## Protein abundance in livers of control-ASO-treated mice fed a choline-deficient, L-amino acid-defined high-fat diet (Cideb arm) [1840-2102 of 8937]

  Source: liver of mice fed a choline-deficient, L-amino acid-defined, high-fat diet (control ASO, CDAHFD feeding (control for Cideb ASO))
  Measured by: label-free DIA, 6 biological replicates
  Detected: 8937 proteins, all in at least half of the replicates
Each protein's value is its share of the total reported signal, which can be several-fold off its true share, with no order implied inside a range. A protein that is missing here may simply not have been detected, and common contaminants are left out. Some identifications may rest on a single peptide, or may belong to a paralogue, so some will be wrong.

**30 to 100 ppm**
  Aarsd1 – Alanyl-tRNA editing protein Aarsd1 [Q3THG9]
  Abca6 – ATP-binding cassette sub-family A member 6 [Q8K441]
  Abcb4 – Phosphatidylcholine translocator ABCB4 [P21440]
  Abcb7 – Iron-sulfur clusters transporter ABCB7, mitochondrial [Q61102]
  Abcc6 – ATP-binding cassette sub-family C member 6 [Q9R1S7]
  Abhd16a – Phosphatidylserine lipase ABHD16A [Q9Z1Q2]
  Acin1 – Apoptotic chromatin condensation inducer in the nucleus [Q9JIX8]
  Acot2 – Acyl-coenzyme A thioesterase 2, mitochondrial [Q9QYR9]
  Acot4 – Peroxisomal succinyl-coenzyme A thioesterase [Q8BWN8]
  Acox3 – Peroxisomal acyl-coenzyme A oxidase 3 [Q9EPL9]
  Acsl4 – Long-chain-fatty-acid--CoA ligase 4 [Q9QUJ7]
  Actl6a – Actin-like protein 6A [Q9Z2N8]
  Ado – 2-aminoethanethiol dioxygenase [Q6PDY2]
  Adrm1 – Proteasomal ubiquitin receptor ADRM1 [Q9JKV1]
  Afdn – Afadin [Q9QZQ1]
  Ahcyl1 – S-adenosylhomocysteine hydrolase-like protein 1 [Q80SW1]
  Akr1b8 – Aldose reductase-related protein 2 [P45377]
  Alg2 – Alpha-1,3/1,6-mannosyltransferase ALG2 [Q9DBE8]
  Ankfy1 – Rabankyrin-5 [Q810B6]
  Anp32e – Acidic leucine-rich nuclear phosphoprotein 32 family member E [P97822]
  Apip – Methylthioribulose-1-phosphate dehydratase [Q9WVQ5]
  Apoa2 – Apolipoprotein A-II [P09813]
  Arfip1 – Arfaptin-1 [G5E8V9]
  Arhgap1 – Rho GTPase-activating protein 1 [Q5FWK3]
  Arhgef1 – Rho guanine nucleotide exchange factor 1 [Q61210]
  Arl6ip5 – PRA1 family protein 3 [Q8R5J9]
  Arpc1a – Actin-related protein 2/3 complex subunit 1A [Q9R0Q6]
  Atp13a1 – Endoplasmic reticulum transmembrane helix translocase [Q9EPE9]
  Bgn – Biglycan [P28653]
  Bpgm – Bisphosphoglycerate mutase [P15327]
  Btf3l4 – Transcription factor BTF3 homolog 4 [Q9CQH7]
  Bzw2 – eIF5-mimic protein 1 [Q91VK1]
  Ca8 – Carbonic anhydrase-related protein [P28651]
  Cab39 – Calcium-binding protein 39 [Q06138]
  Capg – Macrophage-capping protein [P24452]
  Capn1 – Calpain-1 catalytic subunit [O35350]
  Casp8 – Caspase-8 [O89110]
  Cavin2 – Caveolae-associated protein 2 [Q63918]
  Cbr3 – Carbonyl reductase [NADPH] 3 [Q8K354]
  Cbx1 – Chromobox protein homolog 1 [P83917]
  Cd1d1 – Antigen-presenting glycoprotein CD1d1 [P11609]
  Cd82 – CD82 antigen [P40237]
  Cdk5rap3 – CDK5 regulatory subunit-associated protein 3 [Q99LM2]
  Chchd4 – Mitochondrial intermembrane space import and assembly protein 40 [Q8VEA4]
  Chordc1 – Cysteine and histidine-rich domain-containing protein 1 [Q9D1P4]
  Chp1 – Calcineurin B homologous protein 1 [P61022]
  Cisd3 – CDGSH iron-sulfur domain-containing protein 3, mitochondrial [B1AR13]
  Clmn – Calmin [Q8C5W0]
  Clptm1 – Putative lipid scramblase CLPTM1 [Q8VBZ3]
  Cmc2 – COX assembly mitochondrial protein 2 homolog [Q8K199]
  Commd2 – COMM domain-containing protein 2 [Q8BXC6]
  Cops5 – COP9 signalosome complex subunit 5 [O35864]
  Cpne1 – Copine-1 [Q8C166]
  Cpsf6 – Cleavage and polyadenylation specificity factor subunit 6 [Q6NVF9]
  Creld1 – Protein disulfide isomerase Creld1 [Q91XD7]
  Cse1l – Exportin-2 [Q9ERK4]
  Csk – Tyrosine-protein kinase CSK [P41241]
  Csnk1a1 – Casein kinase I isoform alpha [Q8BK63]
  Ctss – Cathepsin S [O70370]
  Cutc – Copper homeostasis protein cutC homolog [Q9D8X1]
  Cyba – Cytochrome b-245 light chain [Q61462]
  Cyp3a25 – Cytochrome P450 3A25 [O09158]
  Cyrib – CYFIP-related Rac1 interactor B [Q921M7]
  Dap3 – Small ribosomal subunit protein mS29 [Q9ER88]
  Dazap1 – DAZ-associated protein 1 [Q9JII5]
  Dcn – Decorin [P28654]
  Dctn2 – Dynactin subunit 2 [Q99KJ8]
  Ddx6 – Probable ATP-dependent RNA helicase DDX6 [P54823]
  Deptor – DEP domain-containing mTOR-interacting protein [Q570Y9]
  Dguok – Deoxyguanosine kinase, mitochondrial [Q9QX60]
  Dhrs3 – Short-chain dehydrogenase/reductase 3 [O88876]
  Dnajb4/Dnajb1 – DnaJ homolog subfamily B member 4 [Q9D832]
  Dnajc11 – DnaJ homolog subfamily C member 11 [Q5U458]
  Dpm1 – Dolichol-phosphate mannosyltransferase subunit 1 [O70152]
  Dynlrb1 – Dynein light chain roadblock-type 1 [P62627]
  Ecpas – Proteasome adapter and scaffold protein ECM29 [Q6PDI5]
  Eftud2 – 116 kDa U5 small nuclear ribonucleoprotein component [O08810]
  Eif1a – Eukaryotic translation initiation factor 1A [Q60872]
  Eif2b1 – Translation initiation factor eIF2B subunit alpha [Q99LC8]
  Emc10 – ER membrane protein complex subunit 10 [Q3TAS6]
  Emc2 – ER membrane protein complex subunit 2 [Q9CRD2]
  Eml4 – Echinoderm microtubule-associated protein-like 4 [Q3UMY5]
  Enpp3 – Ectonucleotide pyrophosphatase/phosphodiesterase family member 3 [Q6DYE8]
  Epn1/Epn3 – Epsin-1 [Q80VP1]
  Erlin1 – Erlin-1 [Q91X78]
  Etnppl – Ethanolamine-phosphate phospho-lyase [Q8BWU8]
  F13a1 – Coagulation factor XIII A chain [Q8BH61]
  Fam98a – Protein FAM98A [Q3TJZ6]
  Fermt3 – Fermitin family homolog 3 [Q8K1B8]
  Fitm2 – Acyl-coenzyme A diphosphatase FITM2 [P59266]
  Fndc3a – Fibronectin type-III domain-containing protein 3A [Q8BX90]
  Fth1 – Ferritin heavy chain [P09528]
  Fxr1 – RNA-binding protein FXR1 [Q61584]
  G3bp2 – Ras GTPase-activating protein-binding protein 2 [P97379]
  Gabarap/Gabarapl1 – Gamma-aminobutyric acid receptor-associated protein [Q9DCD6]
  Galt – Galactose-1-phosphate uridylyltransferase [Q03249]
  Gamt – Guanidinoacetate N-methyltransferase [O35969]
  Gart – Trifunctional purine biosynthetic protein adenosine-3 [Q64737]
  Glrx – Glutaredoxin-1 [Q9QUH0]
  Glrx5 – Glutaredoxin-related protein 5, mitochondrial [Q80Y14]
  Gna11 – Guanine nucleotide-binding protein subunit alpha-11 [P21278]
  Gnpda1 – Glucosamine-6-phosphate deaminase 1 [O88958]
  Gns – N-acetylglucosamine-6-sulfatase [Q8BFR4]
  Gpld1 – Phosphatidylinositol-glycan-specific phospholipase D [O70362]
  Grn – Progranulin [P28798]
  Gstm5 – Glutathione S-transferase Mu 5 [P48774]
  Hebp1 – Heme-binding protein 1 [Q9R257]
  Hexa – Beta-hexosaminidase subunit alpha [P29416]
  Hmbs – Porphobilinogen deaminase [P22907]
  Hnrnpr – Heterogeneous nuclear ribonucleoprotein R [Q8VHM5]
  Hp1bp3 – Heterochromatin protein 1-binding protein 3 [Q3TEA8]
  Hspa4l – Heat shock 70 kDa protein 4L [P48722]
  Hsph1 – Heat shock protein 105 kDa [Q61699]
  Iba57 – Iron-sulfur cluster assembly factor IBA57, mitochondrial [Q8CAK1]
  Ifi35 – Interferon-induced 35 kDa protein homolog [Q9D8C4]
  Ifih1 – Interferon-induced helicase C domain-containing protein 1 [Q8R5F7]
  Igbp1 – Immunoglobulin-binding protein 1 [Q61249]
  Igfbp2 – Insulin-like growth factor-binding protein 2 [P47877]
  Ilf3/Strbp – Interleukin enhancer-binding factor 3 [Q9Z1X4]
  Ilvbl – 2-hydroxyacyl-CoA lyase 2 [Q8BU33]
  Kctd12 – BTB/POZ domain-containing protein KCTD12 [Q6WVG3]
  Kif13b – Kinesin family member 13B [A0A286YCV9]
  Klc4 – Kinesin light chain 4 [Q9DBS5]
  Kpna4 – Importin subunit alpha-3 [O35343]
  Lamtor1 – Ragulator complex protein LAMTOR1 [Q9CQ22]
  Larp1 – La-related protein 1 [Q6ZQ58]
  Lbr – Delta(14)-sterol reductase LBR [Q3U9G9]
  Letmd1 – LETM1 domain-containing protein 1 [Q924L1]
  Lims1 – LIM and senescent cell antigen-like-containing domain protein 1 [Q99JW4]
  Lims2 – LIM and senescent cell antigen-like-containing domain protein 2 [Q91XD2]
  Lrrc47 – Leucine-rich repeat-containing protein 47 [Q505F5]
  Lsm12 – Protein LSM12 [Q9D0R8]
  Lsp1 – Lymphocyte-specific protein 1 [P19973]
  Lsr – Lipolysis-stimulated lipoprotein receptor [Q99KG5]
  Lyn – Tyrosine-protein kinase Lyn [P25911]
  Lyve1 – Lymphatic vessel endothelial hyaluronic acid receptor 1 [Q8BHC0]
  M6pr – Cation-dependent mannose-6-phosphate receptor [P24668]
  Macrod1 – ADP-ribose glycohydrolase MACROD1 [Q922B1]
  Maoa – Amine oxidase [flavin-containing] A [Q64133]
  Mcee – Methylmalonyl-CoA epimerase, mitochondrial [Q9D1I5]
  Memo1 – Protein MEMO1 [Q91VH6]
  Mindy1 – Ubiquitin carboxyl-terminal hydrolase MINDY-1 [Q76LS9]
  Mmab – Corrinoid adenosyltransferase MMAB [Q9D273]
  Mob1a/Mob1b – MOB kinase activator 1A [Q921Y0]
  Mpdu1 – Mannose-P-dolichol utilization defect 1 protein [Q9R0Q9]
  Mpo – Myeloperoxidase [P11247]
  Mpp1 – 55 kDa erythrocyte membrane protein [P70290]
  Mrpl10 – Large ribosomal subunit protein uL10m [Q3TBW2]
  Mrpl38 – Large ribosomal subunit protein mL38 [Q8K2M0]
  Mrps21 – Small ribosomal subunit protein bS21m [P58059]
  Mrps28 – Small ribosomal subunit protein bS1m [Q9CY16]
  Mrps33 – Small ribosomal subunit protein mS33 [Q9D2R8]
  Mrps34 – Small ribosomal subunit protein mS34 [Q9JIK9]
  Mtco1 – Cytochrome c oxidase subunit 1 [P00397]
  Mthfs – 5-formyltetrahydrofolate cyclo-ligase [Q9D110]
  Mtnd1 – NADH-ubiquinone oxidoreductase chain 1 [P03888]
  Myo18a – Unconventional myosin-XVIIIa [Q9JMH9]
  Nck1 – SH2/SH3 adapter protein Nck1 [Q99M51]
  Ndufaf2 – NADH dehydrogenase [ubiquinone] 1 alpha subcomplex assembly factor 2 [Q59J78]
  Ndufc2 – NADH dehydrogenase [ubiquinone] 1 subunit C2 [Q9CQ54]
  Npc1 – NPC intracellular cholesterol transporter 1 [O35604]
  Nptn – Neuroplastin [P97300]
  Nras/Hras – GTPase NRas [P08556]
  Nsfl1c – NSFL1 cofactor p47 [Q9CZ44]
  Nudt21 – Cleavage and polyadenylation specificity factor subunit 5 [Q9CQF3]
  Nudt5 – ADP-sugar pyrophosphatase [Q9JKX6]
  Ociad2 – OCIA domain-containing protein 2 [Q9D8W7]
  Osbp – Oxysterol-binding protein 1 [Q3B7Z2]
  Osbpl1a – Oxysterol-binding protein-related protein 1 [Q91XL9]
  Osbpl8 – Oxysterol-binding protein-related protein 8 [B9EJ86]
  Pabpn1 – Polyadenylate-binding protein 2 [Q8CCS6]
  Pacsin3 – Protein kinase C and casein kinase II substrate protein 3 [Q99JB8]
  Pafah2 – Platelet-activating factor acetylhydrolase 2, cytoplasmic [Q8VDG7]
  Paip1 – Polyadenylate-binding protein-interacting protein 1 [Q8VE62]
  Pak2 – Serine/threonine-protein kinase PAK 2 [Q8CIN4]
  Pals2 – Protein PALS2 [Q9JLB0]
  Pam16 – Mitochondrial import inner membrane translocase subunit TIM16 [Q9CQV1]
  Parp3 – Protein mono-ADP-ribosyltransferase PARP3 [Q3ULW8]
  Pcmt1 – Protein-L-isoaspartate(D-aspartate) O-methyltransferase [P23506]
  Pcna – Proliferating cell nuclear antigen [P17918]
  Pdk1 – [Pyruvate dehydrogenase (acetyl-transferring)] kinase isozyme 1, mitochondrial [Q8BFP9]
  Pdk2 – [Pyruvate dehydrogenase (acetyl-transferring)] kinase isozyme 2, mitochondrial [Q9JK42]
  Pex19 – Peroxisomal biogenesis factor 19 [Q8VCI5]
  Pex6 – Peroxisomal ATPase PEX6 [Q99LC9]
  Pfas – Phosphoribosylformylglycinamidine synthase [Q5SUR0]
  Pgm2 – Phosphopentomutase [Q7TSV4]
  Phpt1 – 14 kDa phosphohistidine phosphatase [Q9DAK9]
  Pigs – GPI-anchor transamidase component PIGS [Q6PD26]
  Pitrm1 – Presequence protease, mitochondrial [Q8K411]
  Plin3 – Perilipin-3 [Q9DBG5]
  Plxnb2 – Plexin-B2 [B2RXS4]
  Ppp2r5a – Serine/threonine-protein phosphatase 2A 56 kDa regulatory subunit alpha isoform [Q6PD03]
  Ppp5c – Serine/threonine-protein phosphatase 5 [Q60676]
  Ppp6r3 – Serine/threonine-protein phosphatase 6 regulatory subunit 3 [Q922D4]
  Prcp – Lysosomal Pro-X carboxypeptidase [Q7TMR0]
  Prkaa2/Prkaa1 – 5'-AMP-activated protein kinase catalytic subunit alpha-2 [Q8BRK8]
  Prmt1 – Protein arginine N-methyltransferase 1 [Q9JIF0]
  Prpsap1 – Phosphoribosyl pyrophosphate synthase-associated protein 1 [Q9D0M1]
  Psmd8 – 26S proteasome non-ATPase regulatory subunit 8 [Q9CX56]
  Psmg1 – Proteasome assembly chaperone 1 [Q9JK23]
  Ptpa – Serine/threonine-protein phosphatase 2A activator [P58389]
  Ptpn11 – Tyrosine-protein phosphatase non-receptor type 11 [P35235]
  Ptpn6 – Tyrosine-protein phosphatase non-receptor type 6 [P29351]
  Rab21 – Ras-related protein Rab-21 [P35282]
  Rab32 – Ras-related protein Rab-32 [Q9CZE3]
  Rap2a/Rap2b/Rap2c – Ras-related protein Rap-2a [Q80ZJ1]
  Rbbp4 – Histone-binding protein RBBP4 [Q60972]
  Rbbp7 – Histone-binding protein RBBP7 [Q60973]
  Rbm3 – RNA-binding protein 3 [O89086]
  Rdh14 – Retinol dehydrogenase 14 [Q9ERI6]
  Rfc2 – Replication factor C subunit 2 [Q9WUK4]
  Rnf213 – E3 ubiquitin-protein ligase RNF213 [E9Q555]
  Rpl22l1 – Ribosomal protein eL22-like 1 [Q9D7S7]
  Rpl29 – Large ribosomal subunit protein eL29 [P47915]
  Rps29 – Small ribosomal subunit protein uS14 [P62274]
  Rras – Ras-related protein R-Ras [P10833]
  Rtn3 – Reticulon-3 [Q9ES97]
  Rtn4ip1 – NAD(P)H oxidoreductase RTN4IP1, mitochondrial [Q924D0]
  S100a4 – Protein S100-A4 [P07091]
  Sec62 – Translocation protein SEC62 [Q8BU14]
  Selenof – Selenoprotein F [Q9ERR7]
  Selenoo – Protein adenylyltransferase SelO, mitochondrial [Q9DBC0]
  Septin2 – Septin-2 [P42208]
  Sf3b3 – Splicing factor 3B subunit 3 [Q921M3]
  Sf3b6 – Splicing factor 3B subunit 6 [P59708]
  Sgta – Small glutamine-rich tetratricopeptide repeat-containing protein alpha [Q8BJU0]
  Slc25a42 – Mitochondrial coenzyme A transporter SLC25A42 [Q8R0Y8]
  Slirp – SRA stem-loop-interacting RNA-binding protein, mitochondrial [Q9D8T7]
  Smap2 – Stromal membrane-associated protein 2 [Q7TN29]
  Snap23 – Synaptosomal-associated protein 23 [O09044]
  Snrnp200 – U5 small nuclear ribonucleoprotein 200 kDa helicase [Q6P4T2]
  Snrpb – Small nuclear ribonucleoprotein-associated protein B [P27048]
  Sntb1 – Beta-1-syntrophin [Q99L88]
  Spta1 – Spectrin alpha chain, erythrocytic 1 [P08032]
  Srp9 – Signal recognition particle 9 kDa protein [P49962]
  Srrt – Serrate RNA effector molecule homolog [Q99MR6]
  Stard5 – StAR-related lipid transfer protein 5 [Q9EPQ7]
  Stom – Stomatin [P54116]
  Stx7 – Syntaxin-7 [O70439]
  Syap1 – Synapse-associated protein 1 [Q9D5V6]
  Sypl1 – Synaptophysin-like protein 1 [O09117]
  Tcea1 – Transcription elongation factor A protein 1 [P10711]
  Tfg – TFG protein [Q9Z1A1]
  Tjp1 – Tight junction protein 1 [P39447]
  Tlcd4 – TLC domain-containing protein 4 [Q8CGF5]
  Tmem126a – Transmembrane protein 126A [Q9D8Y1]
  Tmod3 – Tropomodulin-3 [Q9JHJ0]
  Tmx3 – Protein disulfide-isomerase TMX3 [Q8BXZ1]
  Tns1 – Tensin-1 [E9Q0S6]
  Top1 – DNA topoisomerase 1 [Q04750]
  Tpk1 – Thiamine pyrophosphokinase 1 [Q9R0M5]
  Tspan9 – Tetraspanin-9 [Q8BJU2]
  Txn2 – Thioredoxin, mitochondrial [P97493]
  Ubap2l – Ubiquitin-associated protein 2-like [Q80X50]
  Ubxn1 – UBX domain-containing protein 1 [Q922Y1]
  Ubxn4 – UBX domain-containing protein 4 [Q8VCH8]
  Ufsp2 – Ufm1-specific protease 2 [Q99K23]
  Vat1 – Synaptic vesicle membrane protein VAT-1 homolog [Q62465]
  Vkorc1l1 – Vitamin K epoxide reductase complex subunit 1-like protein 1 [Q6TEK5]
  Wdr4 – tRNA (guanine-N(7)-)-methyltransferase non-catalytic subunit WDR4 [Q9EP82]
  Xpnpep1 – Xaa-Pro aminopeptidase 1 [Q6P1B1]
  Yap1 – Transcriptional coactivator YAP1 [P46938]
  Znf207 – BUB3-interacting and GLEBS motif-containing protein ZNF207 [Q9JMD0]